Title: Igkv6-23 Immunoglobulin kappa variable 6-23, Mus musculus

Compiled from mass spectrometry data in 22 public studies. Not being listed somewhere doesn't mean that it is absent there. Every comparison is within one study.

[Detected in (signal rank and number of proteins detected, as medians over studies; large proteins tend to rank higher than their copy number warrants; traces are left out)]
blood plasma [rank 230 of 1000 (4 studies, 79 to 380)]
bloodstream-form parasites (Trypanosoma brucei brucei with Mus musculus) [rank 640 of 5300 (1 study)]
feces (microbial community with Mus musculus) [rank 500 of 750 (1 study)]
stomach [rank 1900 of 7700 (1 study)]
glomerulus [rank 1900 of 7400 (2 studies, 1500 to 2400)]
intestinal crypts [rank 1500 of 4100 (1 study)]
pancreas [rank 2400 of 7900 (1 study)]
spleen [rank 3800 of 8500 (2 studies, 2600 to 5100)]
thoracic aorta [rank 4100 of 7900 (1 study)]
liver [rank 4000 of 6500 (5 studies, 2500 to 5200)]
kidney tubules [rank 4000 of 6100 (2 studies, 3400 to 4500)]
liver sinusoidal endothelial cells [rank 4200 of 6500 (1 study)]

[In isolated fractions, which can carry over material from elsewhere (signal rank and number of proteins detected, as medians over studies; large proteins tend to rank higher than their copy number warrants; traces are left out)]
blood serum, chylomicrons [rank 32 of 320 (1 study)]
blood serum, HDL [rank 58 of 610 (1 study)]
blood serum, VLDL [rank 77 of 960 (1 study)]

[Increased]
blood plasma of C57BL/6 (Black) mice; 12 days after Trypanosoma brucei brucei infection vs before infection, in control Black mice: 5.2-fold (n=3)
blood plasma of haptoglobin-knockout mice; 12 days after Trypanosoma brucei brucei infection vs before infection, in haptoglobin-knockout mice: 5.7-fold (n=3)
isolated glomeruli from kidneys of mice; nephrin immunization vs PBS control: 2.8-fold (n=6)
pancreas of mice; cerulein-induced acute pancreatitis vs sham: 2.4-fold (n=6)

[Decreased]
blood plasma of male C57BL/6J mice; high-fat diet vs chow diet, both without exercise: 1.7-fold (n=11)

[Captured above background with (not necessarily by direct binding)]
immunoprecipitates from wild-type E16.5 foetal testes of mice; anti-TPR IP vs control rabbit serum IP: quantified only in TPR IP (n=3)

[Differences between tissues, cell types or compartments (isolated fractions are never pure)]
Mus musculus nuclear extract; kidney vs liver, ZT4: 2.3-fold higher (n=3)